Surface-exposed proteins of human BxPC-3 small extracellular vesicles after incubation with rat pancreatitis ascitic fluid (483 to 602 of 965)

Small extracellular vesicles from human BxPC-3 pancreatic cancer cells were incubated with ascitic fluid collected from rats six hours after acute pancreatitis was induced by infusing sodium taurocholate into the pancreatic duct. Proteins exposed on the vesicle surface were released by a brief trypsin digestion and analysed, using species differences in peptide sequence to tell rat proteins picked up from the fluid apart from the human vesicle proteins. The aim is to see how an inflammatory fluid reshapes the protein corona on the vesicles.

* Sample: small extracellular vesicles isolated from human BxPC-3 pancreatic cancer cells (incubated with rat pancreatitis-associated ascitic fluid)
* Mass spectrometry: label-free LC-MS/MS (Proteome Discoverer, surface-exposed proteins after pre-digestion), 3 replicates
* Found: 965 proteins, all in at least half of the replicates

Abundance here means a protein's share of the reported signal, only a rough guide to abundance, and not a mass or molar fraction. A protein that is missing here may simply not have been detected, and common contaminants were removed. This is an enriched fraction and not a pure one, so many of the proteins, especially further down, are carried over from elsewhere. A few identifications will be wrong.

{"Gene": "Vps28", "Accession": "B5DEN9", "Description": "Vacuolar protein sorting-associated protein 28 homolog", "Organism": "Rattus norvegicus", "Share (%)": 0.02, "Usual location": "cytoplasm and endosome"}
{"Gene": "PLOD3", "Accession": "O60568", "Description": "Multifunctional procollagen lysine hydroxylase and glycosyltransferase LH3", "Organism": "Homo sapiens", "Share (%)": 0.02, "Usual location": "rough endoplasmic reticulum and endoplasmic reticulum"}
{"Gene": "BMP1", "Accession": "P13497", "Description": "Bone morphogenetic protein 1", "Organism": "Homo sapiens", "Share (%)": 0.02, "Usual location": "Golgi and secreted"}
{"Gene": "QARS1", "Accession": "P47897", "Description": "Glutamine--tRNA ligase", "Organism": "Homo sapiens", "Share (%)": 0.02, "Usual location": "cytoplasm and cytosol"}
{"Gene": "ATP1B3", "Accession": "P54709", "Description": "Sodium/potassium-transporting ATPase subunit beta-3", "Organism": "Homo sapiens", "Share (%)": 0.02, "Usual location": "apical cell membrane and basolateral cell membrane"}
{"Gene": "MUC4", "Accession": "Q99102", "Description": "Mucin-4", "Organism": "Homo sapiens", "Share (%)": 0.02, "Usual location": "cell membrane and secreted"}
{"Gene": "Afm", "Accession": "P36953", "Description": "Afamin", "Organism": "Rattus norvegicus", "Share (%)": 0.02, "Usual location": "secreted"}
{"Gene": "Ptk2", "Accession": "O35346", "Description": "Focal adhesion kinase 1", "Organism": "Rattus norvegicus", "Share (%)": 0.02, "Usual location": "cell junction and focal adhesion"}
{"Gene": "PYGL", "Accession": "P06737", "Description": "Glycogen phosphorylase, liver form", "Organism": "Homo sapiens", "Share (%)": 0.02, "Usual location": "cytoplasm and cytosol"}
{"Gene": "Ldha", "Accession": "P04642", "Description": "L-lactate dehydrogenase A chain", "Organism": "Rattus norvegicus", "Share (%)": 0.02, "Usual location": "cytoplasm"}
{"Gene": "GPC1", "Accession": "P35052", "Description": "Glypican-1", "Organism": "Homo sapiens", "Share (%)": 0.019, "Usual location": "cell membrane and endosome"}
{"Gene": "GDI2", "Accession": "P50395", "Description": "Rab GDP dissociation inhibitor beta", "Organism": "Homo sapiens", "Share (%)": 0.019, "Usual location": "cytoplasm and membrane"}
{"Gene": "FMNL2", "Accession": "Q96PY5", "Description": "Formin-like protein 2", "Organism": "Homo sapiens", "Share (%)": 0.019, "Usual location": "cytoplasm"}
{"Gene": "USP14", "Accession": "P54578", "Description": "Ubiquitin carboxyl-terminal hydrolase 14", "Organism": "Homo sapiens", "Share (%)": 0.019, "Usual location": "cytoplasm and cell membrane"}
{"Gene": "Actr1a", "Accession": "P85515", "Description": "Alpha-centractin", "Organism": "Rattus norvegicus", "Share (%)": 0.019, "Usual location": "cytoplasm and cytoskeleton"}
{"Gene": "P4hb", "Accession": "P04785", "Description": "Protein disulfide-isomerase", "Organism": "Rattus norvegicus", "Share (%)": 0.019, "Usual location": "endoplasmic reticulum and melanosome"}
{"Gene": "SEPTIN7", "Accession": "Q16181", "Description": "Septin-7", "Organism": "Homo sapiens", "Share (%)": 0.019, "Usual location": "cytoplasm and chromosome"}
{"Gene": "SERPINB5", "Accession": "P36952", "Description": "Serpin B5", "Organism": "Homo sapiens", "Share (%)": 0.019, "Usual location": "secreted and extracellular space"}
{"Gene": "RHOG", "Accession": "P84095", "Description": "Rho-related GTP-binding protein RhoG", "Organism": "Homo sapiens", "Share (%)": 0.019, "Usual location": "cell membrane"}
{"Gene": "ACO1", "Accession": "P21399", "Description": "Cytoplasmic aconitate hydratase", "Organism": "Homo sapiens", "Share (%)": 0.018, "Usual location": "cytoplasm and cytosol"}
{"Gene": "VCL", "Accession": "P18206", "Description": "Vinculin", "Organism": "Homo sapiens", "Share (%)": 0.018, "Usual location": "cell membrane and cell junction"}
{"Gene": "Cel", "Accession": "P07882", "Description": "Bile salt-activated lipase", "Organism": "Rattus norvegicus", "Share (%)": 0.018, "Usual location": "secreted"}
{"Gene": "Rpl31", "Accession": "P62902", "Description": "Large ribosomal subunit protein eL31", "Organism": "Rattus norvegicus", "Share (%)": 0.018, "Usual location": "cytoplasm"}
{"Gene": "HSP90B1", "Accession": "P14625", "Description": "Endoplasmin", "Organism": "Homo sapiens", "Share (%)": 0.018, "Usual location": "endoplasmic reticulum and sarcoplasmic reticulum lumen"}
{"Gene": "TWF1", "Accession": "Q12792", "Description": "Twinfilin-1", "Organism": "Homo sapiens", "Share (%)": 0.018, "Usual location": "cytoplasm and cytoskeleton"}
{"Gene": "Tuba1b", "Accession": "Q6P9V9", "Description": "Tubulin alpha-1B chain", "Organism": "Rattus norvegicus", "Share (%)": 0.018, "Usual location": "cytoplasm and cytoskeleton"}
{"Gene": "ANXA3", "Accession": "P12429", "Description": "Annexin A3", "Organism": "Homo sapiens", "Share (%)": 0.018, "Usual location": ""}
{"Gene": "ARHGDIB", "Accession": "P52566", "Description": "Rho GDP-dissociation inhibitor 2", "Organism": "Homo sapiens", "Share (%)": 0.018, "Usual location": "cytoplasm and cytosol"}
{"Gene": "AHNAK", "Accession": "Q09666", "Description": "Neuroblast differentiation-associated protein AHNAK", "Organism": "Homo sapiens", "Share (%)": 0.018, "Usual location": "nucleus"}
{"Gene": "Pcna", "Accession": "P04961", "Description": "Proliferating cell nuclear antigen", "Organism": "Rattus norvegicus", "Share (%)": 0.018, "Usual location": "nucleus"}
{"Gene": "RAB13", "Accession": "P51153", "Description": "Ras-related protein Rab-13", "Organism": "Homo sapiens", "Share (%)": 0.018, "Usual location": "cell membrane and cytoplasmic vesicle membrane"}
{"Gene": "DNAJA1", "Accession": "P31689", "Description": "DnaJ homolog subfamily A member 1", "Organism": "Homo sapiens", "Share (%)": 0.018, "Usual location": "membrane and cytoplasm"}
{"Gene": "GNAQ", "Accession": "P50148", "Description": "Guanine nucleotide-binding protein G(q) subunit alpha", "Organism": "Homo sapiens", "Share (%)": 0.018, "Usual location": "cell membrane and Golgi"}
{"Gene": "Rps13", "Accession": "P62278", "Description": "Small ribosomal subunit protein uS15", "Organism": "Rattus norvegicus", "Share (%)": 0.017, "Usual location": "cytoplasm and nucleus"}
{"Gene": "P4HB", "Accession": "P07237", "Description": "Protein disulfide-isomerase", "Organism": "Homo sapiens", "Share (%)": 0.017, "Usual location": "endoplasmic reticulum and melanosome"}
{"Gene": "GMPS", "Accession": "P49915", "Description": "GMP synthase [glutamine-hydrolyzing]", "Organism": "Homo sapiens", "Share (%)": 0.017, "Usual location": "cytoplasm and cytosol"}
{"Gene": "VAMP7", "Accession": "P51809", "Description": "Vesicle-associated membrane protein 7", "Organism": "Homo sapiens", "Share (%)": 0.017, "Usual location": "cytoplasmic vesicle and secretory vesicle membrane"}
{"Gene": "Chmp5", "Accession": "Q4QQV8", "Description": "Charged multivesicular body protein 5", "Organism": "Rattus norvegicus", "Share (%)": 0.017, "Usual location": "cytoplasm and cytosol"}
{"Gene": "Rpl34", "Accession": "P11250", "Description": "Large ribosomal subunit protein eL34", "Organism": "Rattus norvegicus", "Share (%)": 0.017, "Usual location": "cytoplasm and cytosol"}
{"Gene": "SMC3", "Accession": "Q9UQE7", "Description": "Structural maintenance of chromosomes protein 3", "Organism": "Homo sapiens", "Share (%)": 0.017, "Usual location": "nucleus and chromosome"}
{"Gene": "TPT1", "Accession": "P13693", "Description": "Translationally-controlled tumor protein", "Organism": "Homo sapiens", "Share (%)": 0.017, "Usual location": "cytoplasm"}
{"Gene": "Apoc1", "Accession": "P19939", "Description": "Apolipoprotein C-I", "Organism": "Rattus norvegicus", "Share (%)": 0.017, "Usual location": "secreted"}
{"Gene": "PPIB", "Accession": "P23284", "Description": "Peptidyl-prolyl cis-trans isomerase B", "Organism": "Homo sapiens", "Share (%)": 0.017, "Usual location": "virion and endoplasmic reticulum"}
{"Gene": "Plg", "Accession": "Q01177", "Description": "Plasminogen", "Organism": "Rattus norvegicus", "Share (%)": 0.017, "Usual location": "secreted"}
{"Gene": "Hpx", "Accession": "P20059", "Description": "Hemopexin", "Organism": "Rattus norvegicus", "Share (%)": 0.017, "Usual location": "secreted"}
{"Gene": "Arf3", "Accession": "P61206", "Description": "ADP-ribosylation factor 3", "Organism": "Rattus norvegicus", "Share (%)": 0.017, "Usual location": "Golgi and cytoplasm"}
{"Gene": "TJP1", "Accession": "Q07157", "Description": "Tight junction protein 1", "Organism": "Homo sapiens", "Share (%)": 0.017, "Usual location": "cell membrane and cell junction"}
{"Gene": "ECE1", "Accession": "P42892", "Description": "Endothelin-converting enzyme 1", "Organism": "Homo sapiens", "Share (%)": 0.016, "Usual location": "cell membrane"}
{"Gene": "NDRG1", "Accession": "Q92597", "Description": "Protein NDRG1", "Organism": "Homo sapiens", "Share (%)": 0.016, "Usual location": "cytoplasm and cytosol"}
{"Gene": "PSMD14", "Accession": "O00487", "Description": "26S proteasome non-ATPase regulatory subunit 14", "Organism": "Homo sapiens", "Share (%)": 0.016, "Usual location": ""}
{"Gene": "DNM2", "Accession": "P50570", "Description": "Dynamin-2", "Organism": "Homo sapiens", "Share (%)": 0.016, "Usual location": "cytoplasm and cytoskeleton"}
{"Gene": "Tpm3", "Accession": "Q63610", "Description": "Tropomyosin alpha-3 chain", "Organism": "Rattus norvegicus", "Share (%)": 0.016, "Usual location": "cytoplasm and cytoskeleton"}
{"Gene": "Myh4", "Accession": "Q29RW1", "Description": "Myosin-4", "Organism": "Rattus norvegicus", "Share (%)": 0.016, "Usual location": "cytoplasm and myofibril"}
{"Gene": "PABPC1", "Accession": "P11940", "Description": "Polyadenylate-binding protein 1", "Organism": "Homo sapiens", "Share (%)": 0.016, "Usual location": "cytoplasm and stress granule"}
{"Gene": "TNFRSF21", "Accession": "O75509", "Description": "Tumor necrosis factor receptor superfamily member 21", "Organism": "Homo sapiens", "Share (%)": 0.016, "Usual location": "cell membrane"}
{"Gene": "GSTP1", "Accession": "P09211", "Description": "Glutathione S-transferase P", "Organism": "Homo sapiens", "Share (%)": 0.016, "Usual location": "cytoplasm and mitochondrion"}
{"Gene": "PSMC4", "Accession": "P43686", "Description": "26S proteasome regulatory subunit 6B", "Organism": "Homo sapiens", "Share (%)": 0.016, "Usual location": "cytoplasm and nucleus"}
{"Gene": "CLIC4", "Accession": "Q9Y696", "Description": "Chloride intracellular channel protein 4", "Organism": "Homo sapiens", "Share (%)": 0.016, "Usual location": "cytoplasm and cytoskeleton"}
{"Gene": "PKP1", "Accession": "Q13835", "Description": "Plakophilin-1", "Organism": "Homo sapiens", "Share (%)": 0.016, "Usual location": "cell junction and desmosome"}
{"Gene": "Bzw1", "Accession": "Q6P7P5", "Description": "eIF5-mimic protein 2", "Organism": "Rattus norvegicus", "Share (%)": 0.015, "Usual location": ""}
{"Gene": "EPB41L2", "Accession": "O43491", "Description": "Band 4.1-like protein 2", "Organism": "Homo sapiens", "Share (%)": 0.015, "Usual location": "cytoplasm and cytoskeleton"}
{"Gene": "PARP4", "Accession": "Q9UKK3", "Description": "Protein mono-ADP-ribosyltransferase PARP4", "Organism": "Homo sapiens", "Share (%)": 0.015, "Usual location": "cytoplasm and nucleus"}
{"Gene": "PSMD7", "Accession": "P51665", "Description": "26S proteasome non-ATPase regulatory subunit 7", "Organism": "Homo sapiens", "Share (%)": 0.015, "Usual location": ""}
{"Gene": "CAD", "Accession": "P27708", "Description": "Multifunctional protein CAD", "Organism": "Homo sapiens", "Share (%)": 0.015, "Usual location": "cytoplasm and nucleus"}
{"Gene": "Cpb1", "Accession": "P19223", "Description": "Carboxypeptidase B", "Organism": "Rattus norvegicus", "Share (%)": 0.015, "Usual location": "secreted and zymogen granule lumen"}
{"Gene": "TNFRSF10D", "Accession": "Q9UBN6", "Description": "Tumor necrosis factor receptor superfamily member 10D", "Organism": "Homo sapiens", "Share (%)": 0.015, "Usual location": "membrane"}
{"Gene": "LAMB3", "Accession": "Q13751", "Description": "Laminin subunit beta-3", "Organism": "Homo sapiens", "Share (%)": 0.015, "Usual location": "secreted and extracellular space"}
{"Gene": "CALR", "Accession": "P27797", "Description": "Calreticulin", "Organism": "Homo sapiens", "Share (%)": 0.015, "Usual location": "endoplasmic reticulum and cytoplasm"}
{"Gene": "RAB1B", "Accession": "Q9H0U4", "Description": "Ras-related protein Rab-1B", "Organism": "Homo sapiens", "Share (%)": 0.015, "Usual location": "cytoplasm and membrane"}
{"Gene": "Copb1", "Accession": "P23514", "Description": "Coatomer subunit beta", "Organism": "Rattus norvegicus", "Share (%)": 0.015, "Usual location": "cytoplasm and Golgi"}
{"Gene": "PSMA7", "Accession": "O14818", "Description": "Proteasome subunit alpha type-7", "Organism": "Homo sapiens", "Share (%)": 0.015, "Usual location": "cytoplasm and nucleus"}
{"Gene": "STEAP3", "Accession": "Q658P3", "Description": "Metalloreductase STEAP3", "Organism": "Homo sapiens", "Share (%)": 0.015, "Usual location": "endosome membrane"}
{"Gene": "PAFAH1B3", "Accession": "Q15102", "Description": "Platelet-activating factor acetylhydrolase IB subunit alpha1", "Organism": "Homo sapiens", "Share (%)": 0.015, "Usual location": "cytoplasm"}
{"Gene": "PSMC6", "Accession": "P62333", "Description": "26S proteasome regulatory subunit 10B", "Organism": "Homo sapiens", "Share (%)": 0.015, "Usual location": "cytoplasm and nucleus"}
{"Gene": "Hp", "Accession": "P06866", "Description": "Haptoglobin", "Organism": "Rattus norvegicus", "Share (%)": 0.015, "Usual location": "secreted"}
{"Gene": "RAB3D", "Accession": "O95716", "Description": "Ras-related protein Rab-3D", "Organism": "Homo sapiens", "Share (%)": 0.015, "Usual location": "cell membrane"}
{"Gene": "Dnaja2", "Accession": "O35824", "Description": "DnaJ homolog subfamily A member 2", "Organism": "Rattus norvegicus", "Share (%)": 0.015, "Usual location": "membrane"}
{"Gene": "A1i3", "Accession": "P14046", "Description": "Alpha-1-inhibitor 3", "Organism": "Rattus norvegicus", "Share (%)": 0.015, "Usual location": "secreted"}
{"Gene": "CXADR", "Accession": "P78310", "Description": "Coxsackievirus and adenovirus receptor", "Organism": "Homo sapiens", "Share (%)": 0.015, "Usual location": "cell membrane and basolateral cell membrane"}
{"Gene": "CD47", "Accession": "Q08722", "Description": "Leukocyte surface antigen CD47", "Organism": "Homo sapiens", "Share (%)": 0.015, "Usual location": "cell membrane"}
{"Gene": "Rpl12", "Accession": "P23358", "Description": "Large ribosomal subunit protein uL11", "Organism": "Rattus norvegicus", "Share (%)": 0.015, "Usual location": "cytoplasm"}
{"Gene": "KCNN4", "Accession": "O15554", "Description": "Intermediate conductance calcium-activated potassium channel protein 4", "Organism": "Homo sapiens", "Share (%)": 0.015, "Usual location": "cell membrane and cell projection"}
{"Gene": "Strap", "Accession": "Q5XIG8", "Description": "Serine-threonine kinase receptor-associated protein", "Organism": "Rattus norvegicus", "Share (%)": 0.014, "Usual location": "cytoplasm and nucleus"}
{"Gene": "YARS1", "Accession": "P54577", "Description": "Tyrosine--tRNA ligase, cytoplasmic", "Organism": "Homo sapiens", "Share (%)": 0.014, "Usual location": "cytoplasm and nucleus"}
{"Gene": "DAAM1", "Accession": "Q9Y4D1", "Description": "Disheveled-associated activator of morphogenesis 1", "Organism": "Homo sapiens", "Share (%)": 0.014, "Usual location": "cytoplasm and cytoskeleton"}
{"Gene": "Tmsb4x", "Accession": "P62329", "Description": "Thymosin beta-4", "Organism": "Rattus norvegicus", "Share (%)": 0.014, "Usual location": "cytoplasm and cytoskeleton"}
{"Gene": "HNRNPUL2", "Accession": "Q1KMD3", "Description": "Heterogeneous nuclear ribonucleoprotein U-like protein 2", "Organism": "Homo sapiens", "Share (%)": 0.014, "Usual location": "nucleus"}
{"Gene": "EIF4H", "Accession": "Q15056", "Description": "Eukaryotic translation initiation factor 4H", "Organism": "Homo sapiens", "Share (%)": 0.014, "Usual location": "cytoplasm and perinuclear region"}
{"Gene": "EPS8L2", "Accession": "Q9H6S3", "Description": "Epidermal growth factor receptor kinase substrate 8-like protein 2", "Organism": "Homo sapiens", "Share (%)": 0.014, "Usual location": "cytoplasm and cell projection"}
{"Gene": "Rbp4", "Accession": "P04916", "Description": "Retinol-binding protein 4", "Organism": "Rattus norvegicus", "Share (%)": 0.014, "Usual location": "secreted"}
{"Gene": "EPB41L1", "Accession": "Q9H4G0", "Description": "Band 4.1-like protein 1", "Organism": "Homo sapiens", "Share (%)": 0.014, "Usual location": "cytoplasm and cytoskeleton"}
{"Gene": "Ptma", "Accession": "P06302", "Description": "Prothymosin alpha", "Organism": "Rattus norvegicus", "Share (%)": 0.014, "Usual location": "nucleus"}
{"Gene": "GLA", "Accession": "P06280", "Description": "Alpha-galactosidase A", "Organism": "Homo sapiens", "Share (%)": 0.014, "Usual location": "lysosome"}
{"Gene": "PLXNA2", "Accession": "O75051", "Description": "Plexin-A2", "Organism": "Homo sapiens", "Share (%)": 0.014, "Usual location": "cell membrane"}
{"Gene": "LYPLA1", "Accession": "O75608", "Description": "Acyl-protein thioesterase 1", "Organism": "Homo sapiens", "Share (%)": 0.014, "Usual location": "cytoplasm and cell membrane"}
{"Gene": "NECTIN1", "Accession": "Q15223", "Description": "Nectin-1", "Organism": "Homo sapiens", "Share (%)": 0.014, "Usual location": "cell membrane and cell junction"}
{"Gene": "CAP1", "Accession": "Q01518", "Description": "Adenylyl cyclase-associated protein 1", "Organism": "Homo sapiens", "Share (%)": 0.014, "Usual location": "cell membrane"}
{"Gene": "IFI16", "Accession": "Q16666", "Description": "Gamma-interferon-inducible protein 16", "Organism": "Homo sapiens", "Share (%)": 0.014, "Usual location": "nucleus and cytoplasm"}
{"Gene": "SLC4A2", "Accession": "P04920", "Description": "Anion exchange protein 2", "Organism": "Homo sapiens", "Share (%)": 0.014, "Usual location": "apical cell membrane and basolateral cell membrane"}
{"Gene": "ATP6V1B2", "Accession": "P21281", "Description": "V-type proton ATPase subunit B, brain isoform", "Organism": "Homo sapiens", "Share (%)": 0.014, "Usual location": "apical cell membrane and melanosome"}
{"Gene": "SET", "Accession": "Q01105", "Description": "Protein SET", "Organism": "Homo sapiens", "Share (%)": 0.014, "Usual location": "cytoplasm and cytosol"}
{"Gene": "OAT", "Accession": "P04181", "Description": "Ornithine aminotransferase, mitochondrial", "Organism": "Homo sapiens", "Share (%)": 0.014, "Usual location": "mitochondrion"}
{"Gene": "DIAPH1", "Accession": "O60610", "Description": "Protein diaphanous homolog 1", "Organism": "Homo sapiens", "Share (%)": 0.014, "Usual location": "cell membrane and cell projection"}
{"Gene": "SAR1A", "Accession": "Q9NR31", "Description": "Small COPII coat GTPase SAR1A", "Organism": "Homo sapiens", "Share (%)": 0.013, "Usual location": "endoplasmic reticulum and Golgi"}
{"Gene": "PCBP1", "Accession": "Q15365", "Description": "Poly(rC)-binding protein 1", "Organism": "Homo sapiens", "Share (%)": 0.013, "Usual location": "nucleus and cytoplasm"}
{"Gene": "TRIM25", "Accession": "Q14258", "Description": "E3 ubiquitin/ISG15 ligase TRIM25", "Organism": "Homo sapiens", "Share (%)": 0.013, "Usual location": "cytoplasm and stress granule"}
{"Gene": "FAT2", "Accession": "Q9NYQ8", "Description": "Protocadherin Fat 2", "Organism": "Homo sapiens", "Share (%)": 0.013, "Usual location": "cell membrane and cell junction"}
{"Gene": "RBBP4", "Accession": "Q09028", "Description": "Histone-binding protein RBBP4", "Organism": "Homo sapiens", "Share (%)": 0.013, "Usual location": "nucleus and chromosome"}
{"Gene": "CORO1B", "Accession": "Q9BR76", "Description": "Coronin-1B", "Organism": "Homo sapiens", "Share (%)": 0.013, "Usual location": "cytoplasm and cytoskeleton"}
{"Gene": "Park7", "Accession": "O88767", "Description": "Parkinson disease protein 7 homolog", "Organism": "Rattus norvegicus", "Share (%)": 0.013, "Usual location": "cell membrane and cytoplasm"}
{"Gene": "HDGF", "Accession": "P51858", "Description": "Hepatoma-derived growth factor", "Organism": "Homo sapiens", "Share (%)": 0.013, "Usual location": "nucleus and cytoplasm"}
{"Gene": "EIF6", "Accession": "P56537", "Description": "Eukaryotic translation initiation factor 6", "Organism": "Homo sapiens", "Share (%)": 0.013, "Usual location": "cytoplasm and nucleus"}
{"Gene": "Serpina6", "Accession": "P31211", "Description": "Corticosteroid-binding globulin", "Organism": "Rattus norvegicus", "Share (%)": 0.013, "Usual location": "secreted"}
{"Gene": "TNPO1", "Accession": "Q92973", "Description": "Transportin-1", "Organism": "Homo sapiens", "Share (%)": 0.013, "Usual location": "cytoplasm and nucleus"}
{"Gene": "PRMT1", "Accession": "Q99873", "Description": "Protein arginine N-methyltransferase 1", "Organism": "Homo sapiens", "Share (%)": 0.013, "Usual location": "nucleus and nucleoplasm"}
{"Gene": "IPO7", "Accession": "O95373", "Description": "Importin-7", "Organism": "Homo sapiens", "Share (%)": 0.013, "Usual location": "cytoplasm and nucleus"}
{"Gene": "CBX5", "Accession": "P45973", "Description": "Chromobox protein homolog 5", "Organism": "Homo sapiens", "Share (%)": 0.013, "Usual location": "nucleus and chromosome"}
{"Gene": "Ppp2ca", "Accession": "P63331", "Description": "Serine/threonine-protein phosphatase 2A catalytic subunit alpha isoform", "Organism": "Rattus norvegicus", "Share (%)": 0.013, "Usual location": "cytoplasm and nucleus"}
{"Gene": "SNX12", "Accession": "Q9UMY4", "Description": "Sorting nexin-12", "Organism": "Homo sapiens", "Share (%)": 0.013, "Usual location": "membrane"}
{"Gene": "Rps14", "Accession": "P13471", "Description": "Small ribosomal subunit protein uS11", "Organism": "Rattus norvegicus", "Share (%)": 0.013, "Usual location": "cytoplasm and nucleus"}